== Homo sapiens RBPMS2 (RNA-binding protein with multiple splicing 2) [Q6ZRY4] ==

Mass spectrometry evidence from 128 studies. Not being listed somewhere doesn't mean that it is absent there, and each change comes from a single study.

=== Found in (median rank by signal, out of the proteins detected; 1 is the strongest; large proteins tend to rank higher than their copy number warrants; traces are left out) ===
• embryonic stem cells [no. 1100 of 7100 (6 studies, 780 to 5800)]
• iPSC-derived cardiomyocyte differentiation culture [no. 910 of 4400 (1 study)]
• induced pluripotent stem cells [no. 1300 of 6700 (19 studies, middle half 980 to 1500)]
• NT2 cells [no. 1200 of 6100 (2 studies, 980 to 1500)]
• trophectoderm-like cells [no. 1500 of 8600 (1 study)]
• oocytes [no. 710 of 1900 (1 study)]
• cardiac organoids [no. 1200 of 5200 (2 studies)]
• ChiPS4 cells [no. 1000 of 3900 (1 study)]
• HEL cells [no. 1300 of 5500 (1 study)]
• iPSC-derived cardiomyocytes [no. 1500 of 6100 (6 studies, 900 to 2300)]
• OV231 cells [no. 1600 of 7200 (1 study)]
• hESC-derived organoids [no. 1700 of 7200 (1 study)]
• NT2-D1 cells [no. 1400 of 4800 (1 study)]
• pluripotent stem cells [no. 1600 of 5600 (1 study)]
• germinal vesicle oocytes [no. 1800 of 6000 (1 study)]
• iPS cells [no. 1600 of 3800 (4 studies, 1100 to 1900)]
• induced hepatocytes [no. 2000 of 5900 (1 study)]
• Huh7 cells (Homo sapiens with Severe acute respiratory syndrome coronavirus 2) [no. 1800 of 4200 (1 study)]
• interventricular septum [no. 2300 of 5400 (1 study)]
• A2780 cells [no. 2400 of 6100 (2 studies, 1800 to 3000)]
• stem cell-derived cerebral organoids [no. 2300 of 5600 (1 study)]
• left atrial appendage [no. 1400 of 2200 (1 study)]
• NLF cells [no. 1900 of 3600 (1 study)]
• blastocyst [no. 2500 of 5800 (1 study)]
• embryoid bodies [no. 3200 of 9500 (1 study)]
• H9 embryonic stem cells [no. 2300 of 4600 (1 study)]
• platelets [no. 2000 of 3500 (5 studies, 1000 to 2100)]
• cancer cell lines [no. 2900 of 7300 (1 study)]
• peripheral blood mononuclear cells [no. 2800 of 6500 (2 studies, 2300 to 3300)]
• cardiac microtissues [no. 1800 of 2800 (1 study)]
• HEL92.1.7 cells [no. 2700 of 5800 (1 study)]
• right atrial appendage [no. 2300 of 3900 (1 study)]
• myocardium [no. 2000 of 2800 (1 study)]
• iPSC-derived cardiac cells [no. 3100 of 6800 (1 study)]
• 2102Ep cells [no. 2200 of 3200 (1 study)]
• MEG-01 cells [no. 3300 of 7300 (2 studies, 2400 to 4200)]
• heart left ventricle [no. 3200 of 6800 (2 studies, 2300 to 4100)]
• left ventricle [no. 3100 of 6100 (2 studies, 2800 to 3400)]
• OV81.2 cells [no. 3500 of 7200 (1 study)]
• stem cell-derived cardiomyocyte aggregates [no. 2600 of 4000 (1 study)]
• heart [no. 2700 of 4300 (2 studies, 2600 to 2900)]
• naive pluripotent stem cells [no. 2800 of 4300 (1 study)]
• lentoid bodies [no. 4000 of 8700 (1 study)]
• SET-2 cells [no. 3400 of 5900 (1 study)]
• iPSC-derived midbrain progenitor cells [no. 3600 of 6700 (1 study)]
• Huh7 cells [no. 3900 of 7700 (2 studies, 3800 to 4000)]
• right atrium [no. 3400 of 5200 (2 studies)]
• left atrium [no. 3400 of 5300 (1 study)]
• U2OS cells [no. 4400 of 8700 (3 studies, 4000 to 6800)]
• KYSE-270 cells [no. 4400 of 8300 (1 study)]
• MEL202 R625G-DEG cells [no. 4300 of 7900 (1 study)]
• HAP1 cells [no. 4200 of 7100 (7 studies, 1200 to 5200)]
• neural stem cells [no. 4700 of 8400 (2 studies, 3900 to 5600)]
• KG-1 cells [no. 4000 of 6000 (1 study)]
• UT-7 cells [no. 4100 of 5900 (1 study)]
• OVCAR-3 cells [no. 4800 of 7300 (1 study)]
• foreskin fibroblasts [no. 5300 of 9000 (1 study)]
• HT-29 cells [no. 4900 of 7500 (1 study)]
• HEK293 cells [no. 4900 of 7200 (1 study)]
• HEK293T cells [no. 5400 of 8600 (2 studies, 4900 to 5900)]
• PANC-1 cells [no. 5400 of 8500 (2 studies, 5300 to 5400)]
• A549 cells [no. 5600 of 8400 (2 studies, 5000 to 6100)]

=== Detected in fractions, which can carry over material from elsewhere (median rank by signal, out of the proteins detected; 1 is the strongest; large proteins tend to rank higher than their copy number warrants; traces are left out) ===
• NCCIT cells, membranes [no. 910 of 3400 (1 study)]

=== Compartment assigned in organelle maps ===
• nucleus [HEK293 cells]

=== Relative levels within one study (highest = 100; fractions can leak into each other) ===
• HCC1599 cells 100, HCC1937 cells 63, BT-549 cells 62, MDA-MB-468 cells 54, down to HCC2157 cells 30
• embryonic stem cells 100, embryoid bodies 39, foreskin fibroblasts 25
• embryonic stem cells 100, embryoid bodies 46, foreskin fibroblasts 30
• HEL92.1.7 cells 100, SET-2 cells 63, KG-1 cells 37, UT-7 cells 35, down to OCI-AML3 cells 10
• CCRF-SB cells 100, MHH-CALL-2 cells 37, COG-LL-356h cells 33, CCRF-HSB-2 cells 18, down to MOLT-17 cells 4
• induced pluripotent stem cells 100, iPSC-derived endothelial cells 3
• HuH-6 cells 100, Huh7 cells 24, Hep3B cells 23, PH5CH hepatocytes 13, down to SNU-182 cells 6
• Huh-6 cells 100, Huh7 cells 24, Hep3B cells 23, PH5CH cells 12, down to SNU-182 cells 6
• fractions of neural stem cells: nucleus 100, whole 83, cytosol 45
• MOLM-16 cells 100, NOMO-1 cells 23

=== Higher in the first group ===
• covalent PIN1 inhibitor CL71 vs DMSO, in cultured human cells: 1.4-fold (n=2)
• KRAS G12D vs wild-type KRAS expression, in human HEK293 Flp-In T-REx cells with tetracycline-induced KRAS-APEX2 fusion: 1.7-fold (n=3)
• chronic heat stress 39 °C for 4 days vs 37 °C, Hsp90β knockout, in human HEK293T cells: 1.8-fold (n=3)
• HNF4A DNA-binding domain deletion vs wild type, at day 16, in immature hepatocytes (day 16 of differentiation) derived from human embryonic stem cells: quantified only in Day 16 DBD mutant (n=4)
• iPSC 201B7 vs parental dermal fibroblasts, in human induced pluripotent stem cells 201B7 vs human dermal fibroblasts HDF1388 in culture: quantified only in iPSC (n=3)
• temozolomide for 3 days vs untreated, in human U251 glioblastoma cells under continuous temozolomide treatment: 1.8-fold (n=5)
• temozolomide for 6 days vs untreated, in human U251 glioblastoma cells under continuous temozolomide treatment: 1.7-fold (n=5)

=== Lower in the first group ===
• riboflavin-deficient vs 1 µM riboflavin medium, 144 h, in human A375 melanoma cells: quantified only in riboflavin 144 h (n=5)
• day 25 vs day 0 of differentiation, in human cerebral organoids derived from stem cells: 4-fold (n=4)
• day 43 vs day 0 of differentiation, in human cerebral organoids derived from stem cells: 5.2-fold (n=4)
• day 70 vs day 0 of differentiation, in human cerebral organoids derived from stem cells: 6-fold (n=4)
• day 120 vs day 0 of differentiation, in human cerebral organoids derived from stem cells: 5.8-fold (n=4)
• cortical organoids (IDMA medium) vs undifferentiated iPSCs, in 10-week cortical organoids differentiated from human induced pluripotent stem cells vs human induced pluripotent stem cells (UCLiOO017-A-1 line): quantified only in iPSC (n=3)
• 14 days of differentiation (PBS) vs undifferentiated, in human neural stem cells differentiated in culture for 14 days vs human neural stem cells in culture: 3.1-fold (n=3)
• embryoid bodies vs iPSCs, in embryoid bodies differentiated from human hi12 iPSCs vs human hi12 induced pluripotent stem cells: 1.9-fold (n=3)
• embryoid body differentiation vs undifferentiated stem cells, in embryoid bodies differentiated from human H9 embryonic stem cells vs human H9 embryonic stem cells: 2.6-fold (n=3)
• embryoid body differentiation vs undifferentiated stem cells, in embryoid bodies differentiated from human HS980 embryonic stem cells vs human HS980 embryonic stem cells: 2.2-fold (n=3)
• auxin-induced UPF1 depletion (24 h) vs DMSO, in human HCT116 cells with auxin-inducible degron-tagged UPF1: 2-fold (n=4)
• hypoxia (1% O2, 1 week) vs normoxia (21% O2), in human HEK293 wild-type cells: 1.5-fold (n=3)
• chronic heat stress 39 °C for 1 day vs 37 °C, wild type, in human HEK293T cells: 1.6-fold (n=3)
• miR-34a vs negative control siRNA, in human HEK293T cells: 1.3-fold (n=5)
• abasic-modified miR-34a vs negative control siRNA, in human HEK293T cells: 1.4-fold (n=5)
• hydrogen peroxide (2 h, lysed 24 h later) vs untreated, in proliferative early-passage human IMR90 lung fibroblasts: 1.8-fold (n=3)
• replicative senescence vs proliferative, in human IMR90 lung fibroblasts: quantified only in Proliferative (n=4)
• induced hepatocytes vs iPSCs, both control, in induced hepatocytes differentiated from human iPSCs in culture vs human induced pluripotent stem cells: 2.1-fold (n=5)
• Ngn2-induced neurons (18 days) vs hiPSCs, in human hiPSC-derived Ngn2-induced neurons vs human hiPSCs: 23-fold (n=2)
• day 1 vs day 0 of neuronal differentiation, in H9 human embryonic stem cells differentiating into induced neurons by NGN2 induction: 1.4-fold (n=2)
• day 2 vs day 0 of neuronal differentiation, in H9 human embryonic stem cells differentiating into induced neurons by NGN2 induction: 4.4-fold (n=2)
• day 4 vs day 0 of neuronal differentiation, in H9 human embryonic stem cells differentiating into induced neurons by NGN2 induction: 14-fold (n=2)
• day 6 vs day 0 of neuronal differentiation, in H9 human embryonic stem cells differentiating into induced neurons by NGN2 induction: 28-fold (n=2); this study has 3 more such comparisons
• day 7 of neuronal induction vs undifferentiated iPSCs, in human iPSC-derived cells carrying doxycycline-inducible NGN2, cultured feeder-free: 12-fold (n=3)
• day 14 of neuronal induction vs undifferentiated iPSCs, in human iPSC-derived cells carrying doxycycline-inducible NGN2, cultured feeder-free: 13-fold (n=3)
• day 60 vs day 5 of maturation, cTnC D65A mutant, in human iPSC-derived cardiomyocytes: 4.8-fold (n=3)
• iPSC-derived endothelial cells (day 21) vs undifferentiated iPSCs, in human iPSC-derived endothelial cells vs human induced pluripotent stem cells: 37-fold (n=3)
• day 7 of neuronal differentiation vs undifferentiated iPSCs, in human KOLF2.1J iPSCs differentiated into neurons in culture: quantified only in day 0 (n=5)
• day 10 of neuronal differentiation vs undifferentiated iPSCs, in human KOLF2.1J iPSCs differentiated into neurons in culture: quantified only in day 0 (n=5)
• day 14 of neuronal differentiation vs undifferentiated iPSCs, in human KOLF2.1J iPSCs differentiated into neurons in culture: quantified only in day 0 (n=5)
• day 1 vs day 0 of doxycycline-induced NGN3 differentiation, in human NGN3-inducible iPSC-derived neurons (NGN3m line) differentiated in culture: 3-fold (n=3)
• day 3 vs day 0 of doxycycline-induced NGN3 differentiation, in human NGN3-inducible iPSC-derived neurons (NGN3m line) differentiated in culture: quantified only in Day 0 (n=3)
• day 5 vs day 0 of doxycycline-induced NGN3 differentiation, in human NGN3-inducible iPSC-derived neurons (NGN3m line) differentiated in culture: quantified only in Day 0 (n=3)
• day 9 of differentiation vs day 0 iPSCs, in human Ff-I01 iPSCs differentiated into hepatocyte-like cells in 2D culture: 1.7-fold (n=3)
• day 11 of differentiation vs day 0 iPSCs, in human Ff-I01 iPSCs differentiated into hepatocyte-like cells in 2D culture: 2.8-fold (n=3)
• day 13 of differentiation vs day 0 iPSCs, in human Ff-I01 iPSCs differentiated into hepatocyte-like cells in 2D culture: 5.4-fold (n=3)
• day 17 of differentiation vs day 0 iPSCs, in human Ff-I01 iPSCs differentiated into hepatocyte-like cells in 2D culture: 5.4-fold (n=2)
• day 21 of differentiation vs day 0 iPSCs, in human Ff-I01 iPSCs differentiated into hepatocyte-like cells in 2D culture: 10-fold (n=3)
• IFN-γ (48 h) vs no IFN-γ, both with negative control siRNA, in human NCI-H1944 lung adenocarcinoma cells: 1.4-fold (n=3)
• neural progenitor cells vs pluripotent stem cells, in neural progenitor cells differentiated from human induced pluripotent stem cells vs human induced pluripotent stem cells: quantified only in iPSC (n=6)
• day 21 neural stem cells vs day 0 iPSCs, in 3D neural stem cell spheroids derived from human SBAD2 iPSCs by neural induction vs human SBAD2 induced pluripotent stem cells: quantified only in hiPSC D0 (n=5)
• in vivo matured MII vs germinal vesicle stage, in human oocytes: quantified only in GV oocytes (n=12)
• day 59 duct-like organoids vs day 13 pancreatic progenitors, in pancreatic cells differentiated in vitro from human embryonic stem cell line HUES8: 3.8-fold (n=3)
• 4 days vs 0 min of differentiation, in human pluripotent stem cells differentiating into cerebral organoids: 2.4-fold (n=4)
• 8 days vs 0 min of differentiation, in human pluripotent stem cells differentiating into cerebral organoids: 2.4-fold (n=4)
• 2% DMSO vs N2B27 medium without DMSO, in human naive pluripotent stem cells differentiated in 2D culture toward trophectoderm: 3-fold

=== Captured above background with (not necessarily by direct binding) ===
• GFP-NRBP1 pull-down vs wild-type cells (no GFP), both treated with 0.5 M sorbitol for 30 min, in anti-GFP pull-downs from human HEK293 cells: 2.1-fold (n=5, technical repeats)
• HBc-HA pull-down vs empty vector control pull-down, in anti-HA pull-downs from human HepG2-NTCP cells transfected with empty vector or HA-tagged hepatitis B virus core protein: quantified only in HBc-HA (n=3)
• circPDE4B probe pull-down vs scrambled probe pull-down, in UV-crosslinked human neural progenitor cells (iPSC-derived) in probe pull-downs: 5.6-fold (n=5)
• anti-BOLL pull-down vs IgG control pull-down, in immunoprecipitates from oocyte-like cells differentiated from human H9 embryonic stem cells with BMP4 and BOLL overexpression: 13-fold (n=2)

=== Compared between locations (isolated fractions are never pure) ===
• foreskin fibroblasts vs H9 embryonic stem cells, in Homo sapiens: 4-fold lower (n=3)
• foreskin fibroblasts vs HS980 embryonic stem cells, in Homo sapiens: 3.2-fold lower (n=3)
• nuclear fraction vs cytoplasmic fraction, in Homo sapiens HEK293F cells: quantified only in nucleus input (n=4)
• HLE cells vs PH5CH hepatocytes, in Homo sapiens: quantified only in PH5CH (n=3)
• HUVECs vs iPSCs, in Homo sapiens: quantified only in iPSC (n=3)
• nucleus vs cytosol, in human neural stem cells: 2.2-fold higher (n=4)